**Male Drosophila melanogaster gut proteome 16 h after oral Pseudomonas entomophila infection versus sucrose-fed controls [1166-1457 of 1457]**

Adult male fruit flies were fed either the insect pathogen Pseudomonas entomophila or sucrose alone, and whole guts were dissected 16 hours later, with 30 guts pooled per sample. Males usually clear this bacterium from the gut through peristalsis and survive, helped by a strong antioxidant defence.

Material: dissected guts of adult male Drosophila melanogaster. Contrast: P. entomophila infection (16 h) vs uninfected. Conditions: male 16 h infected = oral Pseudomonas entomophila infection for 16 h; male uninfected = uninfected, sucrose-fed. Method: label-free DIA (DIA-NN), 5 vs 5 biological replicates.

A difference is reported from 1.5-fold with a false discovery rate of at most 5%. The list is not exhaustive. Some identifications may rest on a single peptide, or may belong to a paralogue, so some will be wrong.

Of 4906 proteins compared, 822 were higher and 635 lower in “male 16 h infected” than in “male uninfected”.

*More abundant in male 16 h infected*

| gene | description | factor | q |
| --- | --- | --- | --- |
| Rpt3 | 26S proteasome regulatory complex subunit p48A | 1.7× | 0.0002 |
| CG5521 | Probable Rho GTPase-activating protein CG5521 | 1.7× | 0.009 |
| vlc | LD44824p | 1.7× | 0.02 |
| Abp1 | Drebrin-like protein | 1.7× | 0.0001 |
| Dmel\CG17691 | 2-oxoisovalerate dehydrogenase subunit beta, mitochondrial | 1.7× | 0.0004 |
| Rac2 | Ras-related protein Rac2 | 1.7× | 0.02 |
| Yqy | SD10554p | 1.7× | 0.003 |
| Naa30A | N-alpha-acetyltransferase 30A | 1.7× | 0.04 |
| Tig | Tiggrin | 1.7× | 0.0007 |
| Tom40 | Mitochondrial import receptor subunit TOM40 homolog 1 | 1.7× | 0.002 |
| PNPase | Polyribonucleotide nucleotidyltransferase | 1.7× | 0.002 |
| CCT2 | T-complex protein 1 subunit beta | 1.7× | 5e-05 |
| Lamtor1 | Ragulator complex protein LAMTOR1 | 1.7× | 0.02 |
| dare | NADPH:adrenodoxin oxidoreductase, mitochondrial | 1.7× | 0.002 |
| flw | Serine/threonine-protein phosphatase beta isoform | 1.7× | 0.001 |
| Fim | FI19014p1 | 1.7× | 0.0004 |
| Spg7 | Paraplegin, isoform A | 1.7× | 0.0003 |
| mEFTs | Elongation factor Ts, mitochondrial | 1.7× | 0.006 |
| dnc | 3',5'-cyclic-AMP phosphodiesterase, isoform I | 1.7× | 0.007 |
| Fpgs | Folylpolyglutamate synthase | 1.7× | 0.003 |
| EG:BACH48C10.5 | Uncharacterized protein, isoform F | 1.7× | 0.001 |
| dy | Dusky | 1.7× | 0.004 |
| Rpn6 | 26S proteasome non-ATPase regulatory subunit 11 | 1.7× | 6e-05 |
| Dmel\CG8607 | Uncharacterized protein | 1.7× | 0.003 |
| Pripl4 | Uncharacterized protein, isoform C | 1.6× | 0.002 |
| CRAT | Carnitine O-Acetyl-Transferase, isoform A | 1.6× | 5e-05 |
| SCAR | Wiskott-Aldrich syndrome protein family member | 1.6× | 0.003 |
| Idgf2 | Chitinase-like protein Idgf2 | 1.6× | 0.008 |
| fry | Protein furry | 1.6× | 0.02 |
| Cpsf100 | Probable cleavage and polyadenylation specificity factor subunit 2 | 1.6× | 0.006 |
| Past1 | AT21416p | 1.6× | 0.0004 |
| Hlc | RNA helicase | 1.6× | 0.002 |
| DIP2 | Disco-interacting protein 2 | 1.6× | 0.008 |
| Gale | UDP-glucose 4-epimerase | 1.6× | 0.0008 |
| Fib | rRNA 2'-O-methyltransferase fibrillarin | 1.6× | 8e-05 |
| EMC8-9 | ER membrane protein complex subunit 8/9 homolog | 1.6× | 0.008 |
| Idh | Isocitrate dehydrogenase | 1.6× | 0.004 |
| Scot | Succinyl-CoA:3-ketoacid-coenzyme A transferase, mitochondrial | 1.6× | 0.0005 |
| Bhmt | Betaine-homocysteine S-methyltransferase | 1.6× | 0.005 |
| CG2614 | eEF1A lysine and N-terminal methyltransferase homolog | 1.6× | 0.03 |
| ATPsynO | ATP synthase subunit O, mitochondrial | 1.6× | 0.0002 |
| Mcad | Medium-chain specific acyl-CoA dehydrogenase, mitochondrial | 1.6× | 7e-05 |
| Actn | Alpha-actinin, sarcomeric | 1.6× | 8e-05 |
| Mecr | Enoyl-[acyl-carrier-protein] reductase, mitochondrial | 1.6× | 0.0007 |
| Gclc | Glutamate--cysteine ligase | 1.6× | 4e-05 |
| Dmel\CG10562 | GH10454p | 1.6× | 0.004 |
| Dmel\CG8839 | LD05247p | 1.6× | 0.0006 |
| Ptpa | Serine/threonine-protein phosphatase 2A activator | 1.6× | 0.0009 |
| Dmel\CG31974 | Uncharacterized protein, isoform D | 1.6× | 0.0008 |
| hebe | GH10642p | 1.6× | 0.03 |
| Dmel\CG1142 | RE53401p | 1.6× | 0.03 |
| anon-EST:fe1H12 | LD31969p | 1.6× | 0.01 |
| Dmel\CG5611 | IP11341p | 1.6× | 0.01 |
| alphaTub84B/alphaTub85E | Tubulin alpha-1 chain | 1.6× | 0.002 |
| Pglym78 | Phosphoglycerate mutase | 1.6× | 0.002 |
| Sps1 | Inactive selenide, water dikinase-like protein | 1.6× | 0.004 |
| Arp1 | Actin-related protein 1 | 1.6× | 3e-05 |
| Sfxn1-3 | Sideroflexin-1-3 | 1.6× | 0.0001 |
| mEFTu1 | Elongation factor Tu | 1.6× | 0.0003 |
| Hao | FMN hydroxy acid dehydrogenase domain-containing protein | 1.6× | 0.03 |
| pea/Dhx15 | ATP-dependent RNA helicase DHX8 | 1.6× | 0.04 |
| r2d2 | LD06392p | 1.6× | 0.008 |
| Dmel\CG3040 | GM01152p | 1.6× | 0.009 |
| Pdi | Protein disulfide-isomerase | 1.6× | 0.002 |
| CG1598 | ATPase ASNA1 homolog | 1.6× | 0.008 |
| Fs(2)Ket | Importin subunit beta | 1.6× | 0.0009 |
| Shmt | Serine hydroxymethyltransferase | 1.6× | 0.004 |
| Acox57D-d | Acyl-coenzyme A oxidase | 1.6× | 0.002 |
| pst | GH06117p | 1.6× | 0.002 |
| Dmel\CG11980 | RE51612p | 1.6× | 0.0004 |
| Polr2C | DNA-directed RNA polymerase II subunit RPB3 | 1.6× | 0.02 |
| GstO3 | Glutathione S transferase O3 | 1.6× | 0.004 |
| veli | Protein lin-7 homolog | 1.6× | 0.0008 |
| Pkcdelta | Putative protein kinase C delta type homolog | 1.6× | 0.04 |
| Fntb | Protein farnesyltransferase subunit beta | 1.6× | 0.02 |
| MTPAP | Poly(A) RNA polymerase, mitochondrial | 1.6× | 0.007 |
| aux | Auxilin, isoform A | 1.6× | 0.001 |
| CAH1 | Carbonic anhydrase | 1.6× | 0.001 |
| Argl | Argininosuccinate lyase, isoform B | 1.6× | 0.001 |
| Cdc42 | Cdc42 homolog | 1.6× | 0.0006 |
| holn1 | CD2 antigen cytoplasmic tail-binding protein 2 homolog | 1.6× | 0.02 |
| Ppcs | Phosphopantothenoylcysteine synthetase, isoform C | 1.6× | 0.0001 |
| Ank2 | Ankyrin 2, isoform U | 1.6× | 0.002 |
| ETFB | Electron transfer flavoprotein subunit beta | 1.6× | 0.005 |
| Syx4 | Syntaxin-4 | 1.6× | 0.002 |
| CT19744 | Uncharacterized protein, isoform B | 1.6× | 0.002 |
| Dmel\CG17271 | Uncharacterized protein, isoform A | 1.6× | 0.001 |
| CCT6 | Chaperonin containing TCP1 subunit 6 | 1.6× | 4e-05 |
| Dmel\CG6834 | FI23918p1 | 1.6× | 0.001 |
| Gmppb | Mannose-1-phosphate guanylyltransferase catalytic subunit beta | 1.6× | 0.01 |
| Dmel\CG5793 | oxaloacetate tautomerase | 1.6× | 0.006 |
| Arts | Artemis, isoform B | 1.6× | 0.003 |
| Egm | Complex I assembly factor Egm, mitochondrial | 1.6× | 0.0002 |
| P5CS | Delta-1-pyrroline-5-carboxylate synthase | 1.6× | 0.0003 |
| P5cr | Pyrroline-5-carboxylate reductase | 1.6× | 0.0006 |
| MEP-1 | MEP-1, isoform A | 1.6× | 0.03 |
| Irk2 | Inwardly rectifying potassium channel 2, isoform D | 1.6× | 0.04 |
| bur | GMP synthase (glutamine-hydrolyzing) | 1.6× | 0.0007 |
| Argk1 | Arginine kinase 1 | 1.6× | 0.0007 |
| Tango2 | Transport and Golgi organization protein 2 | 1.6× | 0.002 |
| Pdk | [Pyruvate dehydrogenase (acetyl-transferring)] kinase, mitochondrial | 1.6× | 0.0004 |
| rogdi | Protein rogdi | 1.6× | 0.01 |
| EG:BACR7A4.14 | EG:BACR7A4.14 protein | 1.6× | 0.0002 |
| Dmel\CG4849 | 116 kDa U5 small nuclear ribonucleoprotein component | 1.6× | 0.002 |
| CG6482 | Peptide deformylase | 1.6× | 0.02 |
| Ogdh | Oxoglutarate dehydrogenase (succinyl-transferring) | 1.6× | 0.0002 |
| BEST:GH11240 | Bifunctional purine biosynthesis protein ATIC | 1.6× | 0.002 |
| smid | Smallminded, isoform A | 1.6× | 0.002 |
| Mitofilin | MICOS complex subunit Mic60 | 1.6× | 0.0008 |
| r | Multifunctional protein r | 1.6× | 0.0001 |
| CG1657 | Receptor-mediated endocytosis protein 6 homolog | 1.6× | 0.04 |
| pds5 | Precocious dissociation of sisters 5, isoform A | 1.6× | 0.01 |
| Oga | O-GlcNAcase | 1.6× | 0.02 |
| Ccdc6 | LD23434p | 1.6× | 0.02 |
| Mct1 | EG:103B4.3 protein | 1.6× | 0.002 |
| Stip1 | Stress-induced-phosphoprotein 1 | 1.6× | 0.0002 |
| Srp54 | LD29830p | 1.6× | 0.002 |
| Dmel\CG5828 | 4'-phosphopantetheine phosphatase | 1.6× | 0.02 |
| Cpsf6 | Cleavage and polyadenylation specificity factor subunit 6 | 1.6× | 0.002 |
| Ank | Ankyrin, isoform B | 1.6× | 0.0004 |
| sgl | UDP-glucose 6-dehydrogenase | 1.6× | 0.0002 |
| CG31879 | LD45607p | 1.6× | 0.003 |
| thoc6 | THO complex subunit 6 | 1.6× | 0.02 |
| Cog2 | Conserved oligomeric Golgi complex subunit 2 | 1.6× | 0.03 |
| fbp | Fructose-bisphosphatase | 1.6× | 0.001 |
| Drp1 | Dynamin-1-like protein | 1.5× | 0.0004 |
| nito | RNA-binding protein spenito | 1.5× | 0.0002 |
| AdSL | Adenylosuccinate lyase | 1.5× | 0.008 |
| mEFTu2 | Elongation factor Tu, mitochondrial | 1.5× | 0.04 |
| pug | C-1-tetrahydrofolate synthase, cytoplasmic | 1.5× | 0.0001 |
| CYC4 | RING-type E3 ubiquitin transferase | 1.5× | 0.03 |
| CG45078 | Uncharacterized protein CG45078 | 1.5× | 0.007 |
| CkIIalpha | Casein kinase II subunit alpha | 1.5× | 0.004 |
| pdgy | Luciferin 4-monooxygenase | 1.5× | 0.02 |
| pont | RuvB-like helicase 1 | 1.5× | 0.004 |
| Srlp | LP03547p | 1.5× | 0.003 |
| capt | Adenylyl cyclase-associated protein | 1.5× | 0.0003 |
| CCT5 | T-complex protein 1 subunit epsilon | 1.5× | 0.0003 |
| fau | Protein anoxia up-regulated | 1.5× | 0.003 |
| sl | 1-phosphatidylinositol 4,5-bisphosphate phosphodiesterase gamma | 1.5× | 0.003 |
| spag | RNA polymerase II-associated protein 3 | 1.5× | 0.004 |
| Dmel\CG12567 | LD01937p | 1.5× | 0.01 |
| wdp | Protein windpipe | 1.5× | 0.0003 |
| l(2)k09913 | LD15586p | 1.5× | 0.007 |
| Dmel\CG11771 | LD37516p | 1.5× | 0.0002 |
| Shawn | Solute carrier family 25 protein Shawn | 1.5× | 0.02 |
| Dmel\CG8547 | Uncharacterized protein, isoform C | 1.5× | 0.006 |
| kst | Karst, isoform E | 1.5× | 0.0003 |
| Rdh1 | NADP-retinol dehydrogenase | 1.5× | 0.003 |
| Sarm | NAD(+) hydrolase sarm1 | 1.5× | 0.005 |
| GstD4 | Glutathione S-transferase D4 | 1.5× | 0.003 |
| bnb | Protein bangles and beads | 1.5× | 0.03 |
| Usp5 | Ubiquitin carboxyl-terminal hydrolase | 1.5× | 0.0003 |
| Hsp60A/Hsp60C | Heat shock protein 60A | 1.5× | 0.02 |
| GH07925p | Short/branched chain specific acyl-CoA dehydrogenase, mitochondrial | 1.5× | 0.001 |
| puml | Pummelig, isoform A | 1.5× | 0.0008 |
| Gyf | GIGYF family protein Gyf | 1.5× | 0.008 |
| Dmel\CG13185 | Midasin | 1.5× | 0.03 |
| mdcds_8484 | Serine/threonine-protein kinase 11-interacting protein | 1.5× | 0.009 |
| L2HGDH | L-2-hydroxyglutarate dehydrogenase, mitochondrial | 1.5× | 0.0006 |
| mahe | RNA helicase | 1.5× | 0.04 |
| Sfxn2 | Sideroflexin-2 | 1.5× | 0.002 |
| Daao1 | RE49860p | 1.5× | 0.0003 |
| Vrp1 | Verprolin 1, isoform G | 1.5× | 0.05 |
| Nup358 | E3 SUMO-protein ligase RanBP2 | 1.5× | 0.0004 |
| Dmel\CG8043 | GH14121p | 1.5× | 0.006 |
| Ugt37D1 | FI03416p | 1.5× | 0.0001 |
| Prx3 | Thioredoxin-dependent peroxide reductase, mitochondrial | 1.5× | 0.004 |
| Gart | Trifunctional purine biosynthetic protein adenosine-3 | 1.5× | 0.004 |
| Dmel\CG15717 | CG15717-PA | 1.5× | 0.02 |
| Dmel\CG18765 | IP10846p | 1.5× | 0.002 |
| Kap-alpha1 | Importin subunit alpha | 1.5× | 0.008 |
| betaggt-I | Geranylgeranyl transferase type-1 subunit beta | 1.5× | 0.01 |
| Nlp | Nucleoplasmin-like protein | 1.5× | 0.03 |

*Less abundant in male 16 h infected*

| symbol | description | factor | q |
| --- | --- | --- | --- |
| Dmel\CG5447 | Ras modification protein ERF4 | 1.6× | 0.02 |
| Prp40 | LD24714p | 1.6× | 0.009 |
| PIG-Wb | Phosphatidylinositol-glycan biosynthesis class W protein | 1.6× | 0.05 |
| AOX3 | Aldehyde oxidase 3, isoform A | 1.6× | 0.0008 |
| twr | Signal peptidase complex catalytic subunit SEC11 | 1.6× | 0.03 |
| Dmel\CG2076 | RH72958p | 1.6× | 0.001 |
| mt:Cyt-b | Cytochrome b | 1.6× | 0.0007 |
| BcDNA:RH54117 | Uncharacterized protein, isoform C | 1.6× | 0.005 |
| Noa36 | Zinc finger protein 330 homolog | 1.6× | 0.002 |
| cl | Thioredoxin domain-containing protein 17 | 1.6× | 0.002 |
| Dmel\CG10375 | LD07883p | 1.6× | 0.009 |
| Dmel\CG11162 | Fatty acid hydroxylase domain-containing protein | 1.6× | 0.01 |
| mt:ND3 | NADH-ubiquinone oxidoreductase chain 3 | 1.6× | 0.01 |
| Dmel\CG17855 | IP09645p | 1.6× | 0.0009 |
| homer | Homer, isoform E | 1.6× | 0.04 |
| Dmel\CG3719 | EG:132E8.3 protein | 1.6× | 0.03 |
| Sod1 | Superoxide dismutase [Cu-Zn] | 1.6× | 0.01 |
| RpL18 | Large ribosomal subunit protein eL18 | 1.6× | 0.0003 |
| Dmel\CG18135 | Glycerophosphocholine phosphodiesterase | 1.6× | 0.04 |
| CG1161 | Uncharacterized protein CG1161 | 1.6× | 0.005 |
| CT10168 | GH05102p | 1.6× | 0.01 |
| Rb97D | Ribonucleoprotein RB97D | 1.6× | 0.02 |
| Dmel\CG13284 | RE48687p | 1.6× | 0.0004 |
| RpL36 | Large ribosomal subunit protein eL36 | 1.6× | 0.002 |
| Dmel\CG9663 | GH24286p | 1.6× | 0.002 |
| Rtf1 | RNA polymerase-associated protein Rtf1 | 1.6× | 0.002 |
| miple2 | Midkine and pleiotrophin 2, isoform D | 1.6× | 0.006 |
| Rip11 | Rab11 interacting protein, isoform A | 1.6× | 0.02 |
| l(3)87Df | Cytochrome c oxidase assembly protein COX20, mitochondrial | 1.6× | 0.02 |
| Dmel\CG11267 | 10 kDa heat shock protein, mitochondrial | 1.6× | 0.02 |
| Myo28B1 | Myosin 28B1, isoform B | 1.6× | 0.0009 |
| FER | Tyrosine-protein kinase Fer | 1.6× | 0.03 |
| Dmel\CG8441 | LD38910p | 1.6× | 0.01 |
| rho-4 | Rhomboid protease | 1.6× | 0.002 |
| Adi1 | Acireductone dioxygenase | 1.6× | 6e-05 |
| Der-1 | Derlin-1 | 1.6× | 0.004 |
| Ugt37A3 | UDP-glycosyltransferase family 37 member A3 | 1.6× | 0.01 |
| mRpS28 | FI07234p | 1.6× | 0.002 |
| mRpL55 | Large ribosomal subunit protein mL55 | 1.6× | 0.002 |
| CDC50 | Cell cycle control protein 50A | 1.6× | 0.0005 |
| CRIF | Growth arrest and DNA damage-inducible proteins-interacting protein 1 | 1.6× | 0.002 |
| anon-AE003501.1 | Uncharacterized protein, isoform B | 1.6× | 0.006 |
| CG9853 | Golgi to ER traffic protein 4 homolog | 1.6× | 0.006 |
| Ppn | Papilin | 1.6× | 0.0003 |
| Fis1 | Mitochondrial fission 1 protein | 1.6× | 0.004 |
| RpL13 | Large ribosomal subunit protein eL13 | 1.6× | 0.002 |
| ND-B18 | NADH dehydrogenase [ubiquinone] 1 beta subcomplex subunit 7 | 1.6× | 0.001 |
| Roc1a | RING-box protein 1A | 1.6× | 0.02 |
| tko | Small ribosomal subunit protein uS12m | 1.6× | 0.002 |
| ric8a | Chaperone Ric-8 | 1.6× | 0.05 |
| Mcr | LD23292p | 1.6× | 0.04 |
| His3.3A/His3.3B/His3 | Histone H3.3A | 1.6× | 0.0007 |
| TM9SF3 | Transmembrane 9 superfamily member | 1.6× | 0.001 |
| Mdr49 | Multidrug resistance protein homolog 49 | 1.6× | 0.002 |
| frc | UDP-sugar transporter UST74c | 1.6× | 0.05 |
| EG:BACR42I17.2 | EG:BACR42I17.2 protein | 1.6× | 0.01 |
| Ero1L | Ero1-like protein | 1.6× | 0.04 |
| CG8399 | Putative ferric-chelate reductase 1 homolog | 1.6× | 0.01 |
| RpS23 | Small ribosomal subunit protein uS12 | 1.6× | 0.002 |
| Dmel\CG6891 | Coactosin-like protein | 1.6× | 0.005 |
| EMC5 | Membrane magnesium transporter | 1.6× | 0.03 |
| RpS3 | Small ribosomal subunit protein uS3 | 1.6× | 0.004 |
| CG34242-RA | IP16893p | 1.6× | 0.002 |
| Dmel\CG18304 | Uncharacterized protein, isoform D | 1.6× | 0.007 |
| Dmel\CG7966 | Methanethiol oxidase | 1.6× | 0.0001 |
| Trp1 | Translocation protein SEC62 | 1.6× | 0.0007 |
| COX4 | Cytochrome c oxidase subunit 4 | 1.6× | 0.0003 |
| RpS18 | Small ribosomal subunit protein uS13 | 1.6× | 0.002 |
| COX7A | Cytochrome c oxidase subunit 7A, mitochondrial | 1.6× | 0.007 |
| Dmel\CG3277 | Protein kinase domain-containing protein | 1.6× | 0.003 |
| l(1)10Bb | Protein BUD31 homolog | 1.6× | 0.001 |
| peb | Pebbled, isoform A | 1.6× | 0.03 |
| RpL19 | Large ribosomal subunit protein eL19 | 1.6× | 0.03 |
| Dmel\CG9399 | Mitochondrial pyruvate carrier | 1.6× | 0.01 |
| Pex16 | Peroxisomal membrane protein PEX16 | 1.6× | 0.003 |
| ND-MLRQ | GEO09626p1 | 1.6× | 0.006 |
| Dmel\CG13220 | GEO09659p1 | 1.6× | 0.0004 |
| RpL18A | Large ribosomal subunit protein eL20 | 1.5× | 0.002 |
| CG4666 | Protein THEM6 | 1.5× | 0.009 |
| EMC4 | ER membrane protein complex subunit 4 | 1.5× | 0.01 |
| Dmel\CG5323 | GEO08987p1 | 1.5× | 0.02 |
| fwe | Calcium channel flower | 1.5× | 0.003 |
| SLIRP1 | GEO13361p1 | 1.5× | 0.01 |
| Syx1A | Syntaxin-1A | 1.5× | 0.008 |
| CG4928 | UNC93-like protein | 1.5× | 0.005 |
| Obp99b | General odorant-binding protein 99b | 1.5× | 0.02 |
| CG9338 | UPAR/Ly6 domain-containing protein CG9338 | 1.5× | 0.02 |
| l(1)G0289 | LD40707p | 1.5× | 0.03 |
| mRpS17 | GEO07594p1 | 1.5× | 0.006 |
| mtSSB | Single-stranded DNA-binding protein, mitochondrial | 1.5× | 0.0009 |
| ND-19 | NADH dehydrogenase [ubiquinone] 1 alpha subcomplex subunit 8 | 1.5× | 0.0008 |
| Mmp1 | Matrix metalloproteinase 1, isoform C | 1.5× | 0.002 |
| ND-B22 | NADH dehydrogenase [ubiquinone] 1 beta subcomplex subunit 9 | 1.5× | 0.0007 |
| Dmel\CG4239 | GH25683p | 1.5× | 0.004 |
| mim | Missing-in-metastasis, isoform F | 1.5× | 0.04 |
| zf30C | LD23102p | 1.5× | 0.01 |
| CG18479 | protein-tyrosine-phosphatase | 1.5× | 0.003 |
| BP1079 | GEO11132p1 | 1.5× | 0.002 |
| Rcd5 | GH01794p | 1.5× | 0.03 |
| Dmel\CG6878 | Reactive oxygen species modulator 1 | 1.5× | 0.003 |
| Dmel\CG42336 | Uncharacterized protein, isoform D | 1.5× | 0.003 |
| anon-WO0118547.264 | RH14937p | 1.5× | 0.02 |
| Pgant9 | Putative polypeptide N-acetylgalactosaminyltransferase 9 | 1.5× | 0.0002 |
| ringer | Tubulin polymerization-promoting protein homolog | 1.5× | 5e-05 |
| Fkbp14 | Peptidylprolyl isomerase | 1.5× | 0.04 |
| His2B | Histone H2B | 1.5× | 0.02 |
| BEST:LD29996 | GH21273p | 1.5× | 0.005 |
| mRpL22 | Large ribosomal subunit protein uL22m | 1.5× | 0.0003 |
| Inx3 | Innexin inx3 | 1.5× | 0.04 |
| Srp14 | Signal recognition particle 14 kDa protein | 1.5× | 0.003 |
| GPHR | Golgi pH regulator | 1.5× | 0.004 |
| ND-B16.6 | NADH dehydrogenase [ubiquinone] 1 alpha subcomplex subunit 13 | 1.5× | 0.0004 |
| Polr2D | DNA-directed RNA polymerase II subunit Rpb4 | 1.5× | 0.03 |
| PHGPx | Glutathione peroxidase | 1.5× | 0.0001 |
| Sirt4 | NAD-dependent protein deacylase Sirt4 | 1.5× | 0.02 |
| Tsp96F | Tetraspanin | 1.5× | 0.03 |
| Hmt-1 | ATP-binding cassette sub-family B member 6 | 1.5× | 0.003 |
| cv-d | Crossveinless d | 1.5× | 0.02 |